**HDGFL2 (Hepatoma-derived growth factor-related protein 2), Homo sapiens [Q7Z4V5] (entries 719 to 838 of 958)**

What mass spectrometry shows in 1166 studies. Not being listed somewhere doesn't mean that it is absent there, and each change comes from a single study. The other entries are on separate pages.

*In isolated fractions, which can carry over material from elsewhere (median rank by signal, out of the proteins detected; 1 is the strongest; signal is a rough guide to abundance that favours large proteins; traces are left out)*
* fibroblasts, nucleus (Homo sapiens with Murine respirovirus) — #1400 of 6600 (1 study)
* HEK293T cells, microsomes — #1500 of 6400 (1 study)
* fibroblasts, cytosol — #1600 of 6100 (1 study)
* fibroblasts, cytosol (Homo sapiens with Murine respirovirus) — #1700 of 5900 (1 study)
* engineered vascular tissue, soluble extract — #2100 of 8100 (1 study)
* engineered vascular tissue, ECM-enriched extract (guanidine) — #2300 of 7800 (1 study)

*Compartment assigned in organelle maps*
* cytosol — U2OS cells, Flp-In 293 cells, HEK293 cells, iPSC-CMs, CFBE41o- cells, A549 cells
* nucleus — NCI-H1568 cells, NCI-H1975 cells, NCI-H2009 cells, liver, SGBS adipocytes, SGBS preadipocytes

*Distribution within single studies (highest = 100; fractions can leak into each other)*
* HCC2157 cells 100, HCC1599 cells 53, BT-549 cells 48, MDA-MB-453 cells 36, down to MDA-MB-231 cells 30
* embryoid bodies 100, induced pluripotent stem cells 64, foreskin fibroblasts 46
* induced pluripotent stem cells 100, HT-29 cells 81, RKO cells 42
* ECRF24 cells 100, Caki-2 cells 89, A-498 cells 51, ACHN cells 45, down to Caki-1 cells 40
* KG-1a cells 100, OCI-AML3 cells 94, MV4-11 cells 90, OCI-AML5 cells 87, down to HL-60 cells 28
* RPMI-7951 cells 100, A375 cells 98, G-361 cells 71, SK-MEL-1 cells 49, down to SK-MEL-3 cells 37
* MOLT-14 cells 100, COG-LL-394h cells 97, BE-13 cells 92, ALL-PO cells 85, down to Kasumi-2 cells 44
* MOLT-14 cells 100, COG-LL-394h cells 99, CCRF-HSB-2 cells 82, BE-13 cells 78, down to 697 cells 40
* Huh7 cells 100, Hep3B cells 93, HuH-1 cells 70, PLC/PRF/5 cells 62, down to HLE cells 43
* NCI-H2030 cells 100, Jurkat cells 82, LPS141 cells 81, NCI-H1975 cells 78, down to K562 cells 39
* MIA PaCa-2 cells 100, HPAC cells 58, Panc 10.05 cells 58, AsPC-1 cells 58, down to PANC-1 cells 40
* Huh7 cells 100, Hep3B cells 93, HuH-1 cells 70, PLC/PRF/5 cells 61, down to PH5CH-LTm cells 40
* NCI-H23 cells culture medium 100, NCI-H1437 cells culture medium 34, NCI-H1975 cells culture medium 31
* IGROV1 cells 100, A2780 cells 93, SK-OV-3 cells 83, KURAMOCHI cells 74, down to CaOV3 cells 40
* fractions of neural stem cells: nucleus 100, whole 16, cytosol 9
* MOLM-16 cells 100, NOMO-1 cells 51, K562 cells 50
* fractions of HEK293T cells: whole 100, microsomes 82, REEP5-positive ER membrane vesicles 46
* fractions of HEK293T cells: whole 100, SEC61b-positive ER membrane vesicles 49, microsomes 47

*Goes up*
* 3D culture vs 2D adherent culture, control shGFP cells, in human A673 Ewing sarcoma cells: 1.7-fold (n=3)
* HIV-1 and SARS-CoV-2 co-infection vs mock, in primary human brain astrocytes cultured from healthy cortical tissue: 1.4-fold (n=3)
* triple-negative breast tumor vs matched adjacent non-tumor tissue, in surgically resected breast tissue from patients with triple-negative breast cancer: 1.7-fold (n=9)
* BT-549 triple-negative breast cancer cells vs non-tumorigenic MCF-10A cells, in human BT-549 breast cancer cells vs human MCF-10A breast epithelial cells: 1.6-fold (n=9)
* day 25 vs day 0 of differentiation, in human cerebral organoids derived from stem cells: 1.3-fold (n=4)
* day 43 vs day 0 of differentiation, in human cerebral organoids derived from stem cells: 1.5-fold (n=4)
* embryoid bodies vs iPSCs, in embryoid bodies differentiated from human hi12 iPSCs vs human hi12 induced pluripotent stem cells: 1.5-fold (n=3)
* Barrett's esophagus vs normal esophagus, in esophageal biopsies from humans: 3.5-fold (n=5)
* 5 µM FRB44 vs untreated, in patient-derived GNS166 glioma stem cells cultured as adherent neural stem cell cultures: 1.9-fold (n=4)
* 5 µM FRB56 vs untreated, in patient-derived GNS166 glioma stem cells cultured as adherent neural stem cell cultures: 1.9-fold (n=4)
* HNF4A DNA-binding domain deletion vs wild type, at day 9, in hepatic progenitor cells (day 9 of differentiation) derived from human embryonic stem cells: 2-fold (n=4)
* venetoclax-azacitidine resistant subline vs parental, in human HL-60 acute myeloid leukemia cells: 1.8-fold (n=4)
* day 7 vs day 0 of differentiation, in human imBMEP-A immortalized bone marrow erythroid progenitor cells: 1.8-fold (n=8)
* LIN28A overexpression vs empty vector, in human K562 cells stably transduced with a lentiviral vector: 1.4-fold (n=3)
* hepatocellular carcinoma tumor vs matched adjacent non-tumor tissue, in liver tissue of hepatocellular carcinoma patients: 2.4-fold (n=8)
* day 15 of differentiation vs day 0, wild type, in human LUHMES cells differentiated towards neurons in culture: 1.9-fold (n=3)
* doxycycline-induced EWSR1-FLI1 knockdown vs untreated, in human MHH-ES-1 Ewing sarcoma cells with doxycycline-inducible EWSR1-FLI1 shRNA: 1.7-fold (n=3)
* neural progenitor cells vs pluripotent stem cells, in neural progenitor cells differentiated from human induced pluripotent stem cells vs human induced pluripotent stem cells: 2.6-fold (n=6)
* day 21 neural stem cells vs day 0 iPSCs, in 3D neural stem cell spheroids derived from human SBAD2 iPSCs by neural induction vs human SBAD2 induced pluripotent stem cells: 1.5-fold (n=5)
* P3H1 siRNA vs control siRNA, in human PANC-1 pancreatic cancer cells: 1.9-fold (n=3)
* TNF plus cycloheximide (24 h) vs before treatment, in culture supernatant of human THP-1 cells: 2.6-fold (n=4)
* H2O2 (60 min) vs untreated, in chromatin fraction of human U2OS cells: 2.2-fold (n=4)

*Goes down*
* PeS-9 (4 µM, 48 h) vs DMSO vehicle, in human 22Rv1 prostate cancer cells: 1.6-fold (n=3)
* actinomycin D + nutlin-3a vs untreated, in human A549 lung carcinoma cells (lysate): 2.4-fold (n=3)
* osteogenic induction for 14 days vs growth medium (day 0), mock control cells, in human ASC/TERT1 adipose-derived mesenchymal stem cells carrying an empty vector: 1.6-fold (n=3)
* EBV infection (2 days) vs uninfected, in primary B cells isolated from human peripheral blood and cultured: 1.5-fold (n=3)
* EBV infection (4 days) vs uninfected, in primary B cells isolated from human peripheral blood and cultured: 1.5-fold (n=3)
* RS-35d (20 µM, 24 h) vs DMSO vehicle, in human BxPC-3 pancreatic ductal adenocarcinoma cells: 4.8-fold (n=3)
* 96 h after BCR stimulation vs before stimulation, in primary chronic lymphocytic leukemia B cells from peripheral blood of patients, cultured ex vivo: 2.1-fold (n=6)
* neurons vs neural progenitor cells, in cortical neurons differentiated from human induced pluripotent stem cells vs neural progenitor cells differentiated from human induced pluripotent stem cells: 2.2-fold (n=6)
* cortical organoids (BrainPhys medium) vs undifferentiated iPSCs, in 10-week cortical organoids differentiated from human induced pluripotent stem cells vs human induced pluripotent stem cells (UCLiOO017-A-1 line): 2.1-fold (n=3)
* 60 days of differentiation vs undifferentiated stem cells, in human neocortex-derived neuroepithelial stem cell cultures: 2.4-fold (n=3)
* 90 days of differentiation vs undifferentiated stem cells, in human neocortex-derived neuroepithelial stem cell cultures: 2.1-fold (n=3)
* rosiglitazone vs solvent control, in adipocytes differentiated in culture from stromal vascular fraction cells of human subcutaneous adipose tissue: 2.3-fold (n=7)
* ADAM12S overexpression vs ZsGreen control, in human H1688 small cell lung cancer cells stably expressing ZsGreen: 1.5-fold (n=3)
* MG132 vs DMSO in complete medium, in human HEK293T cells: 1.8-fold (n=4)
* MG132 vs DMSO in cysteine-free medium, in human HEK293T cells: 1.9-fold (n=4)
* testosterone, follistatin and myokine cocktail combined vs untreated, in human embryonic stem cell-derived skeletal muscle myotubes (GENEA016 line) differentiated in culture: 2-fold (n=3)
* follistatin vs untreated, in human embryonic stem cell-derived skeletal muscle myotubes (GENEA016 line) differentiated in culture: 1.7-fold (n=3)
* miR-940 overexpression vs control pre-miR transfection, in human HT-1080 fibrosarcoma cells: 2.8-fold (n=4)
* 25 µM mitragynine (24 h) vs DMSO vehicle, in human HT-29 colorectal adenocarcinoma cells: 1.6-fold (n=5)
* day 1 vs day 0 of neuronal differentiation, in H9 human embryonic stem cells differentiating into induced neurons by NGN2 induction: 1.4-fold (n=2)
* day 8 vs day 0 of neuronal differentiation, in H9 human embryonic stem cells differentiating into induced neurons by NGN2 induction: 1.5-fold (n=2)
* day 10 vs day 0 of neuronal differentiation, in H9 human embryonic stem cells differentiating into induced neurons by NGN2 induction: 1.5-fold (n=2)
* ATG12 knockout vs wild type, in day-12 induced neurons derived from human H9 embryonic stem cells: 1.4-fold (n=3)
* 9 days of differentiation vs undifferentiated iPSCs, in human iPSC-derived NGN2-induced glial-free excitatory neurons (igNeurons) differentiated from iPSCs: 1.5-fold (n=3)
* day 40 neurons vs undifferentiated iPSCs, in human iPSC-derived NGN2-induced glial-free excitatory neurons (igNeurons) differentiated from iPSCs: 3.4-fold (n=3)
* day 14 of neuronal induction vs undifferentiated iPSCs, in human iPSC-derived cells carrying doxycycline-inducible NGN2, cultured feeder-free: 1.5-fold (n=3)
* iPSC 201B7 vs parental dermal fibroblasts, in human induced pluripotent stem cells 201B7 vs human dermal fibroblasts HDF1388 in culture: 2.1-fold (n=3)
* day 21 of neuronal differentiation vs undifferentiated iPSCs, in human KOLF2.1J iPSCs differentiated into neurons in culture: 1.7-fold (n=5)
* day 13 of differentiation vs day 0 iPSCs, in human Ff-I01 iPSCs differentiated into hepatocyte-like cells in 2D culture: 1.5-fold (n=3)
* day 17 of differentiation vs day 0 iPSCs, in human Ff-I01 iPSCs differentiated into hepatocyte-like cells in 2D culture: 2.2-fold (n=2)
* day 21 of differentiation vs day 0 iPSCs, in human Ff-I01 iPSCs differentiated into hepatocyte-like cells in 2D culture: 2.2-fold (n=3)
* imatinib-resistant ImR vs parental K562, both drug-free, in human K562 chronic myeloid leukemia cells and their imatinib-resistant derivative ImR: 1.3-fold (n=4)
* lung adenocarcinoma vs matched adjacent normal lung, in surgically resected lung tissue from lung adenocarcinoma patients: 2.1-fold (n=22)
* fibrotic uninvolved airways vs non-fibrotic control airways, in airway cells laser-microdissected from human lung tissue sections: 3.2-fold (n=6)
* fibrotic honeycomb airways vs non-fibrotic control airways, in airway cells laser-microdissected from human lung tissue sections: 4.2-fold (n=6)
* M1 macrophages vs monocytes, in monocyte-derived myeloid cells from healthy human blood donors vs monocytes from healthy human blood donors: 2.2-fold (n=3)
* day 18 vs day 0 of neuronal induction, 3D culture, in human ReNcell neural stem cells differentiated into neurons: 1.6-fold (n=2)
* rosiglitazone vs DMSO (4 days), in in vitro differentiated human SGBS adipocytes: 1.6-fold (n=4)
* 10 µM BPS vs DMSO (4 days), in in vitro differentiated human SGBS adipocytes: 1.5-fold (n=4)
* 10 µM TBBPA vs DMSO (4 days), in in vitro differentiated human SGBS adipocytes: 1.6-fold (n=4)
* 10 µM TBBPS vs DMSO (4 days), in in vitro differentiated human SGBS adipocytes: 1.8-fold (n=4); this study has 5 more such comparisons
* retinoic acid in 10% FBS for 6 days vs undifferentiated, in human SH-SY5Y neuroblastoma cells: 1.8-fold (n=3)
* 7 days after wounding vs 1 day after wounding, in full-thickness skin biopsies from leg wounds of healthy older adults: 1.8-fold (n=14)
* oxaliplatin vs untreated, both with OGT knockdown, in human SW620 colorectal cancer cells: quantified only in siOGT (n=3)
* Semliki Forest virus infection vs mock, in human THP-1 cells: 1.6-fold (n=4)
* DON plus prostratin vs untreated, in human U937 promonocytic cells: 1.4-fold (n=3)
* TBXT-inhibiting DARPin D4 vs control DARPin E3_5, both with non-targeting sgRNA, in human UM-Chor1 chordoma cells expressing Cas9: 1.5-fold (n=3)

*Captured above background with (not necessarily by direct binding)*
* BRD9-TurboID vs mCherry-TurboID control, in streptavidin pull-downs of biotinylated proteins from human A549 cells expressing BRD9-TurboID vs streptavidin pull-downs of biotinylated proteins from human A549 cells expressing mCherry-TurboID: quantified only in BRD9 untreated (n=3)
* 6psHA pull-down vs biotin alone, in pull-downs with NeutrAvidin beads from lysates of human bone marrow stromal cells: quantified only in 6psHA (n=5)
* TCL1A antibody pull-down vs IgG isotype control, in immunoprecipitates from human chronic lymphocytic leukemia cells vs immunoprecipitates from human B-cell lysates: quantified only in CLL TCL1A IP (n=3)
* mutant GFP-ELOF1 pull-down vs GFP alone, untreated, in GFP pull-downs from chromatin-enriched fractions of human cells: 2.7-fold (n=4)
* mutant GFP-ELOF1 pull-down vs GFP alone, after UV, in GFP pull-downs from chromatin-enriched fractions of human cells: 4.3-fold (n=4)
* BirA*-ARGLU1 pull-down vs BirA* alone, both vehicle-treated, in BioID streptavidin pull-downs of BirA*-ARGLU1 from human Flp-In T-REx 293 cells vs streptavidin pull-downs of BirA* control from human Flp-In T-REx 293 cells: 15-fold (n=2)
* ADAR1 p150 EAA mutant bait vs GFP control bait, no interferon, in tagged-bait pull-downs from human Flp-In T-REx 293 cells: 3.1-fold (n=3)
* BirA-ADAR1 p110 EAA mutant vs BirA-GFP, untreated, in BioID proximity-labeling pull-downs from human Flp-In T-REx 293 cells: quantified only in p110 EAA untreated (n=3)
* BirA-ADAR1 p110 EAA mutant vs BirA-GFP, both interferon alpha 2a treated, in BioID proximity-labeling pull-downs from human Flp-In T-REx 293 cells: quantified only in p110 EAA IFN (n=3)
* BirA-ADAR1 p110 EAA mutant vs BirA-GFP, both poly(I:C) treated, in BioID proximity-labeling pull-downs from human Flp-In T-REx 293 cells: quantified only in p110 EAA poly(I:C) (n=3)
* anti-FLAG (FLAG-TCF7L1) pull-down vs IgG control, in chromatin immunoprecipitates from doxycycline-induced human H9-TCF7L1 embryonic stem cells: 24-fold (n=3)
* RNase H digestion of 28S rRNA vs no RNase H, in UV-crosslinked human HCT116 cells, RNA-crosslinked proteins released by targeted RNase H digestion: 2.3-fold (n=5)
* RNase H digestion of 5' ETS of 45S rRNA vs no RNase H, in UV-crosslinked human HCT116 cells, RNA-crosslinked proteins released by targeted RNase H digestion: 2.8-fold (n=5)
* RPN11-tag pull-down vs untagged wild-type control, both crosslinked, in streptavidin pull-downs from human HCT116 cells: 3.1-fold (n=2)
* EdU-biotin nascent DNA pull-down vs no biotin-azide control, in nascent DNA iPOND pull-downs from human HCT116 cells: quantified only in untreated (n=3)
* EHMT2-BirA*Flag pull-down vs BirA*Flag alone, in streptavidin pull-downs from human HEK293 cells: 6.4-fold (n=3)
* hydroxylamine-treated (S-palmitoylated protein enrichment) vs no hydroxylamine control, in acyl-biotin exchange streptavidin pull-downs from human HEK293 cells: 8.9-fold (n=4)
* BmTyr with Cu labeling vs untransfected, in human HEK293T cells, nucleus proximity-labeling samples: quantified only in BmTyr Cu (n=3)
* H1.2 pull-down vs empty beads, in Strep-Tactin pull-downs from human HEK293T cell lysate: 30-fold (n=3)
* 3xFLAG-DIDO1 pull-down vs empty vector, in anti-FLAG pull-downs from human HEK293T cells transiently transfected with 3xFLAG constructs: 6.7-fold (n=3)
* 3xFLAG-DIDO2 pull-down vs empty vector, in anti-FLAG pull-downs from human HEK293T cells transiently transfected with 3xFLAG constructs: 2.4-fold (n=3)
* 3xFLAG-DIDO3 pull-down vs empty vector, in anti-FLAG pull-downs from human HEK293T cells transiently transfected with 3xFLAG constructs: 5.4-fold (n=3)
* 3xFLAG-DIDO3 ΔSPOC pull-down vs empty vector, in anti-FLAG pull-downs from human HEK293T cells transiently transfected with 3xFLAG constructs: 5.1-fold (n=3)
* chromatosome (unmodified H1.2) pull-down vs empty beads, in streptavidin-bead pull-downs from human HEK293T cell lysate: quantified only in chromatosome unmodified (n=3)
* induced MC089-FLAG pull-down vs empty vector pull-down, in anti-FLAG pull-downs from human HEK293T cells: 6.5-fold (n=4)